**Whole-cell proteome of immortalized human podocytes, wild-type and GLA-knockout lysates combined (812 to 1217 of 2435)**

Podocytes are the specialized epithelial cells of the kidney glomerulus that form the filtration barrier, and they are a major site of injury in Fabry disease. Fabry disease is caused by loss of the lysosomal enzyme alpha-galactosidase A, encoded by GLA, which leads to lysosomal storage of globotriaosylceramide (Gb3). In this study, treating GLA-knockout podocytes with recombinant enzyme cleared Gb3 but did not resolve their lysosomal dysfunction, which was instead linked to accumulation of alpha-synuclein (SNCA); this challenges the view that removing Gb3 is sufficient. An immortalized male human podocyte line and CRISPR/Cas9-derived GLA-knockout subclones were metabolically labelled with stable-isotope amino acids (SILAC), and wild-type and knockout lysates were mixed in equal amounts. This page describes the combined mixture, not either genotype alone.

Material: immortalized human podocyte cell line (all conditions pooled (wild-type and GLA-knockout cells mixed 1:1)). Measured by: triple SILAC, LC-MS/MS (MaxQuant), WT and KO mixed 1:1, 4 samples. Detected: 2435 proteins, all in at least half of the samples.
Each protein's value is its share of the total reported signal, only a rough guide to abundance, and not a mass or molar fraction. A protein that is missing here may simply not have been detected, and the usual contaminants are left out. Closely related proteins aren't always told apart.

gene_name,protein,share (ppm),seen_in
DUSP3,Dual specificity protein phosphatase 3,100,4/4
ERP44,Endoplasmic reticulum resident protein 44,99,4/4
COPE,Coatomer subunit epsilon,98,4/4
ABCD3,ATP-binding cassette sub-family D member 3,97,4/4
ATP5MF,"ATP synthase F(0) complex subunit f, mitochondrial",97,4/4
DCK,Deoxycytidine kinase,96,4/4
RRM1,Ribonucleoside-diphosphate reductase large subunit,96,4/4
RRM2,Ribonucleoside-diphosphate reductase subunit M2,96,4/4
UQCRC1,"Cytochrome b-c1 complex subunit 1, mitochondrial",96,4/4
STOM,Stomatin,95,4/4
RER1,Protein RER1,95,4/4
DHX15,ATP-dependent RNA helicase DHX15,95,4/4
LPP,Lipoma-preferred partner,94,4/4
DLG1,Disks large homolog 1,94,4/4
JPT2,Jupiter microtubule associated homolog 2,94,4/4
IGFBP7,Insulin-like growth factor-binding protein 7,93,4/4
LMAN1,Protein ERGIC-53,93,4/4
HNRNPH1,Heterogeneous nuclear ribonucleoprotein H,93,4/4
EBP,"3-beta-hydroxysteroid-Delta(8),Delta(7)-isomerase",93,4/4
TMEM109,Voltage-gated monoatomic cation channel TMEM109,93,4/4
PSMD8,26S proteasome non-ATPase regulatory subunit 8,92,3/4
SRPRB,Signal recognition particle receptor subunit beta,92,4/4
PFDN2,Prefoldin subunit 2,92,4/4
FH,"Fumarate hydratase, mitochondrial",92,4/4
TJP2,Tight junction protein 2,92,4/4
MAT2A,S-adenosylmethionine synthase isoform type-2,91,4/4
RTN3,Reticulon-3,91,4/4
RPL30,Large ribosomal subunit protein eL30,91,4/4
DDX42,ATP-dependent RNA helicase DDX42,91,4/4
CRTAP,Cartilage-associated protein,91,4/4
PSMD5,26S proteasome non-ATPase regulatory subunit 5,91,4/4
HARS1,"Histidine--tRNA ligase, cytoplasmic",91,4/4
DEK,Protein DEK,90,4/4
PSMC4,26S proteasome regulatory subunit 6B,90,4/4
OXCT1,"Succinyl-CoA:3-ketoacid coenzyme A transferase 1, mitochondrial",90,4/4
KPNA2,Importin subunit alpha-1,90,4/4
UFD1,Ubiquitin recognition factor in ER-associated degradation protein 1,90,4/4
ECI1,"Enoyl-CoA delta isomerase 1, mitochondrial",90,4/4
UBE2D3,E2 ubiquitin-conjugating enzyme,90,4/4
ARL3,ADP-ribosylation factor-like protein 3,90,4/4
LAMB1,Laminin subunit beta-1,89,4/4
UCHL3,Ubiquitin carboxyl-terminal hydrolase isozyme L3,89,4/4
OGDH,2-oxoglutarate dehydrogenase complex component E1,89,4/4
SCP2,Sterol carrier protein 2,89,4/4
FERMT2,Fermitin family homolog 2,88,4/4
RAB2A,Ras-related protein Rab-2A,88,4/4
ADD1,Alpha-adducin,87,4/4
NIPSNAP1,Protein NipSnap homolog 1,87,4/4
SSB,Lupus La protein,87,4/4
TMSB10,Thymosin beta-10,87,4/4
AP3D1,AP-3 complex subunit delta-1,87,4/4
HGS,Hepatocyte growth factor-regulated tyrosine kinase substrate,87,4/4
SSR1,Translocon-associated protein subunit alpha,87,4/4
CALM1,Calmodulin,87,4/4
NAPA,Alpha-soluble NSF attachment protein,87,4/4
ANP32E,Acidic leucine-rich nuclear phosphoprotein 32 family member E,86,4/4
ANP32A,Acidic leucine-rich nuclear phosphoprotein 32 family member A,86,4/4
CKB,Creatine kinase B-type,86,4/4
SF3B3,Splicing factor 3B subunit 3,86,4/4
ACSF2,"Medium-chain acyl-CoA ligase ACSF2, mitochondrial",85,4/4
COPZ1,Coatomer subunit zeta-1,85,4/4
RRAS,Ras-related protein R-Ras,85,4/4
STX12,Syntaxin-12,85,4/4
SQOR,"Sulfide:quinone oxidoreductase, mitochondrial",85,4/4
ERGIC1,Endoplasmic reticulum-Golgi intermediate compartment protein 1,84,3/4
HMGA2,High mobility group protein HMGI-C,84,4/4
SLC25A13,"Electrogenic aspartate/glutamate antiporter SLC25A13, mitochondrial",84,4/4
TARDBP,TAR DNA-binding protein 43,84,4/4
TNKS1BP1,182 kDa tankyrase-1-binding protein,83,4/4
AHSA1,Activator of 90 kDa heat shock protein ATPase homolog 1,82,4/4
PSMD12,26S proteasome non-ATPase regulatory subunit 12,82,4/4
SEC23IP,SEC23-interacting protein,82,4/4
RAD23B,UV excision repair protein RAD23 homolog B,82,4/4
AP2A2,AP-2 complex subunit alpha-2,82,4/4
MATR3,Matrin-3,82,4/4
OXSR1,Serine/threonine-protein kinase OSR1,81,4/4
ATP6V1E1,V-type proton ATPase subunit E 1,81,4/4
ARL6IP5,PRA1 family protein 3,81,4/4
HNRNPA3,Heterogeneous nuclear ribonucleoprotein A3,80,3/4
ABCE1,ATP-binding cassette sub-family E member 1,80,4/4
THY1,Thy-1 membrane glycoprotein,80,4/4
RUVBL2,RuvB-like 2,80,4/4
BID,BH3-interacting domain death agonist,80,4/4
EIF2S2,Eukaryotic translation initiation factor 2 subunit 2,80,3/4
TXNDC17,Thioredoxin domain-containing protein 17,80,4/4
TWF2,Twinfilin-2,80,4/4
PDCD5,Programmed cell death protein 5,80,4/4
CNP,"2',3'-cyclic-nucleotide 3'-phosphodiesterase",79,4/4
FKBP4,Peptidyl-prolyl cis-trans isomerase FKBP4,79,3/4
RPRD1B,Regulation of nuclear pre-mRNA domain-containing protein 1B,79,4/4
EIF3D,Eukaryotic translation initiation factor 3 subunit D,79,4/4
HAT1,Histone acetyltransferase type B catalytic subunit,79,3/4
LRP1,Prolow-density lipoprotein receptor-related protein 1,79,4/4
DLD,"Dihydrolipoyl dehydrogenase, mitochondrial",79,4/4
SAE1,SUMO-activating enzyme subunit 1,79,4/4
PNPO,Pyridoxine-5'-phosphate oxidase,79,4/4
BASP1,Brain acid soluble protein 1,79,3/4
CPPED1,Serine/threonine-protein phosphatase CPPED1,79,4/4
NDUFA4,Cytochrome c oxidase subunit NDUFA4,79,4/4
ARSA,Arylsulfatase A,78,4/4
VBP1,Prefoldin subunit 3,78,4/4
NSFL1C,NSFL1 cofactor p47,78,4/4
COX7A2,"Cytochrome c oxidase subunit 7A2, mitochondrial",78,4/4
CUTA,Protein CutA,77,4/4
MRE11,Double-strand break repair protein MRE11,77,4/4
PPP1CB,Serine/threonine-protein phosphatase PP1-beta catalytic subunit,77,4/4
FUCA2,Plasma alpha-L-fucosidase,77,4/4
COX6C,Cytochrome c oxidase subunit 6C,77,4/4
GALE,UDP-glucose 4-epimerase,77,4/4
RHOC,Rho-related GTP-binding protein RhoC,76,4/4
DNM1L,Dynamin-1-like protein,76,4/4
GSDME,Gasdermin-E,76,4/4
MAGT1,Dolichyl-diphosphooligosaccharide--protein glycosyltransferase subunit MAGT1,76,4/4
VPS26A,Vacuolar protein sorting-associated protein 26A,76,4/4
MYL3,Myosin light chain 3,76,4/4
SMARCC2,SWI/SNF complex subunit SMARCC2,76,4/4
GRB2,Growth factor receptor-bound protein 2,74,4/4
ATAD3A,ATPase family AAA domain-containing protein 3A,74,4/4
MBOAT7,Membrane-bound acylglycerophosphatidylinositol O-acyltransferase MBOAT7,74,4/4
HEBP1,Heme-binding protein 1,74,4/4
ATP6V1G1,V-type proton ATPase subunit G 1,74,4/4
API5,Apoptosis inhibitor 5,74,4/4
PABPC4,Polyadenylate-binding protein 4,74,4/4
ELOC,Elongin-C,73,4/4
UFL1,E3 UFM1-protein ligase 1,73,4/4
LYPLA2,Acyl-protein thioesterase 2,73,4/4
MOGS,Mannosyl-oligosaccharide glucosidase,73,4/4
KPNA4,Importin subunit alpha-3,73,4/4
DTYMK,Thymidylate kinase,72,4/4
EPHA2,Ephrin type-A receptor 2,72,4/4
ARF6,ADP-ribosylation factor 6,72,4/4
UBR4,E3 ubiquitin-protein ligase UBR4,72,4/4
LGALS3,Galectin-3,72,4/4
S100A16,Protein S100-A16,72,4/4
UBE2K,Ubiquitin-conjugating enzyme E2 K,71,4/4
TXNL1,Thioredoxin-like protein 1,71,4/4
MAP7D1,MAP7 domain-containing protein 1,71,4/4
STOML2,"Stomatin-like protein 2, mitochondrial",71,4/4
TSN,Translin,71,4/4
PDCD6,Programmed cell death protein 6,70,4/4
TCOF1,Treacle protein,69,4/4
LACTB2,Endoribonuclease LACTB2,69,4/4
EFTUD2,116 kDa U5 small nuclear ribonucleoprotein component,69,4/4
HMGA1,High mobility group protein HMG-I/HMG-Y,69,4/4
SRSF6,Serine/arginine-rich splicing factor 6,69,3/4
H1-5,Histone H1.5,69,4/4
ICAM1,Intercellular adhesion molecule 1,68,4/4
LAMC1,Laminin subunit gamma-1,68,4/4
RNF213,E3 ubiquitin-protein ligase RNF213,68,4/4
SNRPD3,Small nuclear ribonucleoprotein Sm D3,68,4/4
USP9X,Ubiquitin carboxyl-terminal hydrolase 9X,68,4/4
STT3B,Dolichyl-diphosphooligosaccharide--protein glycosyltransferase subunit STT3B,68,4/4
VAMP8,Vesicle-associated membrane protein 8,68,4/4
PIN1,Peptidyl-prolyl cis-trans isomerase NIMA-interacting 1,68,4/4
RETSAT,"All-trans-retinol 13,14-reductase",68,3/4
KLC1,Kinesin light chain 1,68,4/4
STAM,Signal transducing adapter molecule 1,68,4/4
GNA11/GNA14,Guanine nucleotide-binding protein subunit alpha-11,67,3/4
UPF1,Regulator of nonsense transcripts 1,67,4/4
PAPSS1,Bifunctional 3'-phosphoadenosine 5'-phosphosulfate synthase 1,67,4/4
SMC1A,Structural maintenance of chromosomes protein 1A,67,4/4
AMPD3,AMP deaminase 3,67,4/4
GALC,Galactocerebrosidase,67,4/4
SLC3A2,Amino acid transporter heavy chain SLC3A2,67,4/4
UBQLN1,Ubiquilin-1,67,4/4
KARS1,Lysine--tRNA ligase,67,4/4
ADSL,Adenylosuccinate lyase,67,4/4
CPSF6,Cleavage and polyadenylation specificity factor subunit 6,67,4/4
PTPN1,Tyrosine-protein phosphatase non-receptor type 1,67,4/4
PSMD14,26S proteasome non-ATPase regulatory subunit 14,66,4/4
PFDN5,Prefoldin subunit 5,66,4/4
ALCAM,CD166 antigen,66,4/4
NPC1,NPC intracellular cholesterol transporter 1,66,4/4
TBCA,Tubulin-specific chaperone A,65,4/4
LRRC47,Leucine-rich repeat-containing protein 47,65,4/4
ALYREF,THO complex subunit 4,65,4/4
IL4I1,L-amino-acid oxidase,65,4/4
PAFAH1B3,Platelet-activating factor acetylhydrolase IB subunit alpha1,65,4/4
CDV3,Protein CDV3 homolog,65,4/4
ADK,Adenosine kinase,65,4/4
FARSB,Phenylalanine--tRNA ligase beta subunit,65,4/4
GLIPR2,Golgi-associated plant pathogenesis-related protein 1,65,4/4
TAX1BP3,Tax1-binding protein 3,64,4/4
FARP1,"FERM, ARHGEF and pleckstrin domain-containing protein 1",64,4/4
NAA15,"N-alpha-acetyltransferase 15, NatA auxiliary subunit",64,4/4
TMCO1,Calcium load-activated calcium channel,64,4/4
ALDH4A1,"Delta-1-pyrroline-5-carboxylate dehydrogenase, mitochondrial",64,4/4
SDHA,"Succinate dehydrogenase [ubiquinone] flavoprotein subunit, mitochondrial",64,4/4
GSR,"Glutathione reductase, mitochondrial",63,4/4
MAN2B1,Lysosomal alpha-mannosidase,63,4/4
PLBD2,Putative phospholipase B-like 2,63,4/4
GMPPB,Mannose-1-phosphate guanylyltransferase catalytic subunit beta,63,4/4
NPLOC4,Nuclear protein localization protein 4 homolog,63,4/4
BUB3,Mitotic checkpoint protein BUB3,63,4/4
INF2,Inverted formin-2,63,4/4
ANXA7,Annexin A7,63,4/4
RPS6KA1,Ribosomal protein S6 kinase alpha-1,63,4/4
THOP1,Thimet oligopeptidase,62,4/4
EDF1,Endothelial differentiation-related factor 1,62,4/4
GPX8,Probable glutathione peroxidase 8,62,4/4
DNAJA1,DnaJ homolog subfamily A member 1,62,3/4
C1QBP,"Complement component 1 Q subcomponent-binding protein, mitochondrial",61,3/4
TECR,Very-long-chain enoyl-CoA reductase,61,4/4
SERPINB1,Leukocyte elastase inhibitor,61,4/4
MANF,Mesencephalic astrocyte-derived neurotrophic factor,61,4/4
JPT1,Jupiter microtubule associated homolog 1,61,4/4
SRP72,Signal recognition particle subunit SRP72,61,3/4
SEC24A,Protein transport protein Sec24A,61,4/4
CASP3,Caspase-3,60,4/4
UBE2M,NEDD8-conjugating enzyme Ubc12,60,4/4
MFGE8,Lactadherin,60,4/4
U2AF1,Splicing factor U2AF 35 kDa subunit,60,4/4
TRIM25,E3 ubiquitin/ISG15 ligase TRIM25,60,4/4
HINT2,Adenosine 5'-monophosphoramidase HINT2,60,4/4
XPNPEP1,Xaa-Pro aminopeptidase 1,60,4/4
LETM1,Mitochondrial proton/calcium exchanger protein,60,4/4
FAM114A1,Protein NOXP20,60,4/4
CYC1,"Cytochrome c1, heme protein, mitochondrial",59,4/4
SF1,Splicing factor 1,59,4/4
SF3B2,Splicing factor 3B subunit 2,59,4/4
VDAC1,Non-selective voltage-gated ion channel VDAC1,59,4/4
PTMA,Prothymosin alpha,59,4/4
PSMB5,Proteasome subunit beta type-5,58,4/4
TNFAIP8,Tumor necrosis factor alpha-induced protein 8,58,4/4
UAP1,UDP-N-acetylhexosamine pyrophosphorylase,58,4/4
GOLT1B,Vesicle transport protein GOT1B,58,4/4
RPL37A,Large ribosomal subunit protein eL43,58,4/4
EIF1AX/EIF1AY,"Eukaryotic translation initiation factor 1A, X-chromosomal",58,4/4
QKI,KH domain-containing RNA-binding protein QKI,58,4/4
LMF2,Lipase maturation factor 2,58,4/4
GOLGA2,Golgin subfamily A member 2,58,4/4
EIF4B,Eukaryotic translation initiation factor 4B,57,4/4
SRRT,Serrate RNA effector molecule homolog,57,4/4
NDUFS1,"NADH-ubiquinone oxidoreductase 75 kDa subunit, mitochondrial",57,4/4
THBS1,Thrombospondin-1,57,4/4
FKBP2,Peptidyl-prolyl cis-trans isomerase FKBP2,57,4/4
UBXN1,UBX domain-containing protein 1,57,4/4
ATP2B4,Plasma membrane calcium-transporting ATPase 4,57,4/4
FLII,Protein flightless-1 homolog,57,4/4
ECE1,Endothelin-converting enzyme 1,56,4/4
MYDGF,Myeloid-derived growth factor,56,4/4
CFL2,Cofilin-2,56,4/4
ATP5ME,"ATP synthase F(0) complex subunit e, mitochondrial",56,4/4
SCFD1,Sec1 family domain-containing protein 1,56,4/4
MRC2,C-type mannose receptor 2,56,4/4
FABP5,Fatty acid-binding protein 5,56,4/4
CAB39,Calcium-binding protein 39,56,4/4
SF3A1,Splicing factor 3A subunit 1,56,4/4
LMCD1,LIM and cysteine-rich domains protein 1,55,4/4
PLOD3,Multifunctional procollagen lysine hydroxylase and glycosyltransferase LH3,55,4/4
PRKAR1A,cAMP-dependent protein kinase type I-alpha regulatory subunit,55,4/4
DYNLRB1/DYNLRB2,Dynein light chain roadblock-type 1,55,4/4
GOLGA3,Golgin subfamily A member 3,55,4/4
SPAG9,C-Jun-amino-terminal kinase-interacting protein 4,55,4/4
SH3BGRL,Adapter SH3BGRL,55,4/4
GOLGB1,Golgin subfamily B member 1,55,4/4
TGFB1I1,Transforming growth factor beta-1-induced transcript 1 protein,55,4/4
LUC7L2,Putative RNA-binding protein Luc7-like 2,55,4/4
GATD3,"Glutamine amidotransferase-like class 1 domain-containing protein 3, mitochondrial",55,4/4
SRP68,Signal recognition particle subunit SRP68,55,4/4
PFN2,Profilin-2,54,4/4
EIF3K,Eukaryotic translation initiation factor 3 subunit K,54,4/4
SRP9,Signal recognition particle 9 kDa protein,54,4/4
RAB8A,Ras-related protein Rab-8A,54,4/4
IGF2R,Cation-independent mannose-6-phosphate receptor,54,3/4
P3H1,Prolyl 3-hydroxylase 1,54,4/4
CISD2,CDGSH iron-sulfur domain-containing protein 2,53,4/4
VPS4B,Vacuolar protein sorting-associated protein 4B,53,3/4
COPS2,COP9 signalosome complex subunit 2,53,4/4
DDX6,Probable ATP-dependent RNA helicase DDX6,52,4/4
EWSR1,RNA-binding protein EWS,52,4/4
CD82,CD82 antigen,52,4/4
TRIO,Triple functional domain protein,52,4/4
NMT1,Glycylpeptide N-tetradecanoyltransferase 1,52,4/4
TES,Testin,52,4/4
TWF1,Twinfilin-1,52,4/4
GUSB,Beta-glucuronidase,52,4/4
COX5B,"Cytochrome c oxidase subunit 5B, mitochondrial",52,4/4
CDKN2A,Cyclin-dependent kinase inhibitor 2A,52,4/4
PPM1G,Protein phosphatase 1G,52,4/4
GLB1,Beta-galactosidase,52,3/4
PON2,Serum paraoxonase/arylesterase 2,52,4/4
TPD52,Tumor protein D52,51,4/4
CDH2,Cadherin-2,51,3/4
PNP,Purine nucleoside phosphorylase,51,4/4
RPL36A,Large ribosomal subunit protein eL42,51,4/4
CASK,Peripheral plasma membrane protein CASK,51,4/4
MAP2K1,Dual specificity mitogen-activated protein kinase kinase 1,51,2/4
RECQL,ATP-dependent DNA helicase Q1,51,4/4
EPB41L2,Band 4.1-like protein 2,51,4/4
SEC24C,Protein transport protein Sec24C,51,4/4
YKT6,Synaptobrevin homolog YKT6,51,4/4
FIS1,Mitochondrial fission 1 protein,50,4/4
SLIRP,"SRA stem-loop-interacting RNA-binding protein, mitochondrial",50,4/4
LYPLA1,Acyl-protein thioesterase 1,50,4/4
CCDC47,PAT complex subunit CCDC47,50,3/4
ARL8B,ADP-ribosylation factor-like protein 8B,50,4/4
ATP5F1D,"ATP synthase F(1) complex subunit delta, mitochondrial",50,4/4
U2SURP,U2 snRNP-associated SURP motif-containing protein,50,4/4
ABRACL,Costars family protein ABRACL,50,4/4
CKAP2,Cytoskeleton-associated protein 2,50,3/4
PPT1,Palmitoyl-protein thioesterase 1,49,4/4
PARVA,Alpha-parvin,49,4/4
RNPEP,Aminopeptidase B,49,4/4
PPA2,"Inorganic pyrophosphatase 2, mitochondrial",49,4/4
VPS29,Vacuolar protein sorting-associated protein 29,49,4/4
SMC3,Structural maintenance of chromosomes protein 3,49,4/4
PYCR1,"Pyrroline-5-carboxylate reductase 1, mitochondrial",48,4/4
TM9SF3,Transmembrane 9 superfamily member 3,48,4/4
XRN2,5'-3' exoribonuclease 2,48,4/4
PSMB7,Proteasome subunit beta type-7,48,3/4
NIPSNAP3A,Protein NipSnap homolog 3A,48,4/4
FARSA,Phenylalanine--tRNA ligase alpha subunit,47,4/4
PPIC,Peptidyl-prolyl cis-trans isomerase C,47,4/4
LIG1,DNA ligase 1,47,3/4
HMGB3,High mobility group protein B3,47,3/4
HK1,Hexokinase-1,47,4/4
SPR,Sepiapterin reductase,47,4/4
SNX5,Sorting nexin-5,47,4/4
EML4,Echinoderm microtubule-associated protein-like 4,47,4/4
ATP6V1B2,"V-type proton ATPase subunit B, brain isoform",47,4/4
ARFGEF1,Brefeldin A-inhibited guanine nucleotide-exchange protein 1,47,4/4
SARNP,SAP domain-containing ribonucleoprotein,47,4/4
PRMT1,Protein arginine N-methyltransferase 1,47,4/4
MYO1E,Unconventional myosin-Ie,46,4/4
DYNC1I2,Cytoplasmic dynein 1 intermediate chain 2,46,3/4
COPS4,COP9 signalosome complex subunit 4,46,4/4
AIFM1,"Apoptosis-inducing factor 1, mitochondrial",46,4/4
USP7,Ubiquitin carboxyl-terminal hydrolase 7,46,4/4
OSTF1,Osteoclast-stimulating factor 1,46,4/4
TM9SF4,Transmembrane 9 superfamily member 4,46,4/4
TJP1,Tight junction protein 1,46,4/4
TLN2,Talin-2,46,4/4
TK1,"Thymidine kinase, cytosolic",46,4/4
ABHD11,sn-1-specific diacylglycerol lipase ABHD11,46,4/4
PRPF19,Pre-mRNA-processing factor 19,46,4/4
EIF3G,Eukaryotic translation initiation factor 3 subunit G,45,4/4
RAB3B,Ras-related protein Rab-3B,45,4/4
PPP2CA/PPP2CB,Serine/threonine-protein phosphatase 2A catalytic subunit alpha isoform,45,4/4
RPL35A,Large ribosomal subunit protein eL33,45,4/4
GNPDA1,Glucosamine-6-phosphate deaminase 1,45,4/4
DYNLL1,"Dynein light chain 1, cytoplasmic",45,4/4
DIAPH3,Protein diaphanous homolog 3,44,4/4
SCRN1,Secernin-1,44,4/4
PCBD1,Pterin-4-alpha-carbinolamine dehydratase,44,4/4
XPO5,Exportin-5,44,4/4
TMEM205,Transmembrane protein 205,44,4/4
CARS1,"Cysteine--tRNA ligase, cytoplasmic",44,3/4
MICAL2,[F-actin]-monooxygenase MICAL2,44,4/4
GAK,Cyclin-G-associated kinase,44,4/4
CLASP1,CLIP-associating protein 1,44,4/4
SRSF1,Serine/arginine-rich splicing factor 1,44,4/4
PTER,N-acetyltaurine hydrolase,44,3/4
SUGT1,Protein SGT1 homolog,44,4/4
SYNE1,Nesprin-1,44,3/4
EIF4E,Eukaryotic translation initiation factor 4E,44,4/4
SNRPA,U1 small nuclear ribonucleoprotein A,44,4/4
ARFIP1,Arfaptin-1,43,4/4
MTDH,Protein LYRIC,43,4/4
MPDU1,Mannose-P-dolichol utilization defect 1 protein,43,4/4
AGA,N(4)-(beta-N-acetylglucosaminyl)-L-asparaginase,43,4/4
SPCS2,Signal peptidase complex subunit 2,43,4/4
STAU1,Double-stranded RNA-binding protein Staufen homolog 1,43,4/4
GAMT,Guanidinoacetate N-methyltransferase,43,4/4
CLIP1,CAP-Gly domain-containing linker protein 1,43,4/4
LRRFIP1,Leucine-rich repeat flightless-interacting protein 1,43,4/4
SNRPE,Small nuclear ribonucleoprotein E,43,4/4
TCERG1,Transcription elongation regulator 1,43,4/4
CCAR1,Cell division cycle and apoptosis regulator protein 1,43,4/4
SCCPDH,Saccharopine dehydrogenase-like oxidoreductase,43,3/4
CSNK2B,Casein kinase II subunit beta,43,4/4
COA3,"Cytochrome c oxidase assembly factor 3 homolog, mitochondrial",43,4/4
FTH1,Ferritin heavy chain,42,4/4
ARHGEF2,Rho guanine nucleotide exchange factor 2,42,4/4
RTN1,Reticulon-1,42,4/4
DDRGK1,DDRGK domain-containing protein 1,42,4/4
DNAJC9,DnaJ homolog subfamily C member 9,42,4/4
SNX1,Sorting nexin-1,42,4/4
NDUFS3,"NADH dehydrogenase [ubiquinone] iron-sulfur protein 3, mitochondrial",42,4/4
ADSS2,Adenylosuccinate synthetase isozyme 2,42,4/4
PSMB8,Proteasome subunit beta type-8,42,4/4
PLD3,5'-3' exonuclease PLD3,42,4/4
NCKAP1,Nck-associated protein 1,42,4/4
PSMD9,26S proteasome non-ATPase regulatory subunit 9,42,4/4
TMX3,Protein disulfide-isomerase TMX3,42,3/4
GET3,ATPase GET3,42,4/4
SPCS3,Signal peptidase complex subunit 3,42,4/4
SEC13,Protein SEC13 homolog,41,4/4
NRAS,GTPase NRas,41,4/4
ACP1,Low molecular weight phosphotyrosine protein phosphatase,41,4/4
TSNAX,Translin-associated protein X,41,4/4
SLC25A4,ADP/ATP translocase 1,41,4/4
HIBADH,"3-hydroxyisobutyrate dehydrogenase, mitochondrial",41,4/4
HNRNPA0,Heterogeneous nuclear ribonucleoprotein A0,41,3/4
TMED2,Transmembrane emp24 domain-containing protein 2,41,3/4
SACS,Sacsin,40,4/4
SH3GL1,Endophilin-A2,40,4/4
PRCP,Lysosomal Pro-X carboxypeptidase,40,4/4
ATXN10,Ataxin-10,40,4/4
CHD4,Chromodomain-helicase-DNA-binding protein 4,40,4/4
CLPTM1L,Lipid scramblase CLPTM1L,40,4/4
PRKAR2A,cAMP-dependent protein kinase type II-alpha regulatory subunit,40,4/4
CDC5L,Cell division cycle 5-like protein,39,4/4
RBM3,RNA-binding protein 3,39,4/4
LAMTOR1,Ragulator complex protein LAMTOR1,39,4/4
RFC4,Replication factor C subunit 4,39,4/4